## PA4699 – Uncharacterized protein, Pseudomonas aeruginosa

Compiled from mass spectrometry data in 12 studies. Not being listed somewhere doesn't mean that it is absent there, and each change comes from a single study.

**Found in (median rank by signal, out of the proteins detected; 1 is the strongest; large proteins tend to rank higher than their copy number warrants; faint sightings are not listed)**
- intracellular in epithelial cells (Pseudomonas aeruginosa with Homo sapiens) | #1200 of 4200 (1 study)
- cultured cells | #960 of 2800 (9 studies, middle half 870 to 1500)
- cultured cells (Pseudomonas aeruginosa with Pseudomonas phage WCHPA-P1) | #1100 of 3400 (1 study)
- cultured cells (Pseudomonas aeruginosa with Pseudomonas phage phiKZ) | #1600 of 3000 (2 studies)

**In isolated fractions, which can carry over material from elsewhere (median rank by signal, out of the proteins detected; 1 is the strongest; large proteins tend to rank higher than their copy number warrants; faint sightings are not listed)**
- cultured cells, membranes | #130 of 430 (1 study)
- cultured cells, extracellular vesicles | #320 of 1200 (1 study)

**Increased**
- Pseudomonas aeruginosa PAO1 cells; 10 µM D3 vs DMSO: 1.7-fold (n=4)

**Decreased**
- Pseudomonas aeruginosa clinical isolate LESB58 grown in cation-adjusted Mueller-Hinton broth; hydrogen peroxide (2 h) vs untreated 2 h control: 2-fold (n=4)
- Pseudomonas aeruginosa cultured in LB medium to early stationary phase; oxaborole-resistant mutant 11 vs wild type: 1.6-fold (n=4)